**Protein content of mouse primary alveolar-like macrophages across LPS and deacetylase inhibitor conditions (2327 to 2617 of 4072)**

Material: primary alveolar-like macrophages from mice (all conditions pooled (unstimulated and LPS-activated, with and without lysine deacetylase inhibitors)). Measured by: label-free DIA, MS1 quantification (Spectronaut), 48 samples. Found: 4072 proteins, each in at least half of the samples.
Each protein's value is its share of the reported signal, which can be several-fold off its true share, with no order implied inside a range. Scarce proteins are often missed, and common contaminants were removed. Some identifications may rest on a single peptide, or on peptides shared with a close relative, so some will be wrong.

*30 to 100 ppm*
* Abcg1
* Abraxas2
* Acad9
* Acbd3
* Acsf2
* Acsl5
* Actl6a
* Acy1
* Ado
* Adpgk
* Adrm1
* Afg3l1
* Aftph
* Anapc10
* Anks1a
* Ankzf1
* Ap1g1
* Ap2m1
* Ap3s1
* Apeh
* Arl6ip6
* Asf1a/Asf1b
* Bcas2
* Bicd2
* Blmh
* Bloc1s2
* Bloc1s4
* Bri3bp
* Brix1
* Card9
* Casc3
* Cd84
* Cdc73
* Cdk2
* Cetn2
* Cetn3
* Cfap418
* Chaf1b
* Chchd4
* Ciao1
* Ciao2b
* Ckap5
* Clic4
* Clpx
* Comt
* Coro2b
* Cox7b
* Cpsf1
* Cpt2
* Crlf3
* Ctdp1
* Ctnnd1
* Cxcl10
* Dctn5
* Dctpp1
* Dcun1d5
* Ddt
* Ddx27
* Ddx56
* Des
* Dglucy
* Dhx29
* Dlgap5
* Dnttip2
* Dock11
* Dpm3
* Dpp3
* Dpy30
* Echdc1
* Eif4enif1
* Elac2
* Ell
* Enah
* Esyt1
* Esyt2
* Exoc4
* Exoc6
* Exosc5
* Faf2
* Faim
* Fam118b
* Fam3c
* Fpr1
* Frg1
* Gar1
* Gbp3
* Ggh
* Gorasp2
* Gosr2
* Gpatch11
* Gpsm3
* Gys1
* Heatr5b
* Hgh1
* Hmbs
* Hmmr
* Hnrnph2
* Hpf1
* Hs1bp3
* Hspa14
* Il1b
* Irf2bpl
* Iws1
* Kdm3b
* Kif2a
* Klhdc4
* Kyat3
* Lamtor2
* Leo1
* Lgals9
* Lgmn
* Lipa
* Lrrc8c
* Luc7l
* Ly6i
* Ly75
* Mapkapk3
* Mbd2
* Mccc2
* Mcrip2
* Meaf6
* Med12
* Med8
* Mef2d
* Mfap1a/Mfap1b
* Mff
* Mgll
* Mib1
* Mnat1
* Mpeg1
* Mrpl14
* Mrpl17
* Mrpl38
* Mrpl47
* Mrpl55
* Mrpl58
* Mrpl9
* Mrps18b
* Mrps2
* Mrps26
* Mrps27
* Mrps34
* Mtfr1l
* Mvk
* Mycbp2
* Nagpa
* Ncor2
* Ndrg3
* Ndufa6
* Ndufa7
* Ndufa9
* Ndufb7
* Ndufc2
* Ndufs4
* Ndufs8
* Nfkb1
* Nfkbib
* Ngdn
* Nipsnap1
* Nmi
* Nmt1
* Nob1
* Nol6
* Nop14
* Nop9
* Npc2
* Nrf1
* Nufip2
* Nup133
* Nup155
* Nup214
* Nup54
* Nup58
* Osbpl8
* Pak1ip1
* Pakap
* Pald1
* Pbk
* Pdcl3
* Pdk3
* Pdlim2
* Pds5b
* Pef1
* Pgpep1
* Phpt1
* Pi4ka
* Pik3r1
* Pinx1
* Pitpnm1
* Pitrm1
* Plrg1
* Polr2i
* Pom121
* Ppfibp1
* Ppil4
* Prep
* Prpf8
* Psmb9
* Psmd12
* Psme3ip1
* Pum2
* Pura
* Rab11fip5
* Rab44
* Rab8b
* Rbbp6
* Rbm28
* Rbm7
* Rbm8a
* Rcor1
* Rdh11
* Rel
* Reps2
* Ring1
* Ripk2
* Rnf20
* Rnf40
* Rock1
* Rpl7l1
* Rsu1
* Rtcb
* Rwdd4
* Scpep1
* Sec16a
* Seh1l
* Septin6
* Ska3
* Slc25a10
* Slc25a13
* Slc2a1
* Smap2
* Smarca4
* Snap23
* Sqor
* Srgap2
* Srp68
* Srxn1
* Stat5a
* Stx11
* Stx12
* Stx4
* Supt6h
* Surf6
* Synj2bp
* Taok3
* Tbl2
* Tcaf1
* Tfam
* Thumpd2
* Timm10b
* Tmbim6
* Tmem214
* Trmt1
* Trrap
* Ttf2
* Tubb3
* Txlna
* Txlng
* Txnrd1
* Tyw1
* U2af1
* Uba5
* Uba6
* Ube3a
* Ubr4
* Ubr5
* Uck2
* Uggt1
* Unk
* Uqcc4
* Use1
* Vps16
* Vps52
* Washc1
* Washc3
* Wdhd1
* Wdr18
* Wdr37
* Wdr45b
* Wdr5
* Wtap
* Xaf1
* Xpnpep3
* Xpo1
* Yif1b
* Yipf5
* Zbtb8os
* Zc3hc1
* Zfp36l2
* Zmpste24
* Zng1